Title: Mytilus galloprovincialis 14-3-3 protein epsilon (MGAL_10B073787)

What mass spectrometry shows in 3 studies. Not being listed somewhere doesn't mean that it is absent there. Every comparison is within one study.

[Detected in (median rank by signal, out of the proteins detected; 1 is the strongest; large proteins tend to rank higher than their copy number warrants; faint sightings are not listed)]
gill  #270 of 3600 (1 study)
hemocytes  #220 of 1100 (1 study)
oocytes  #440 of 2700 (1 study)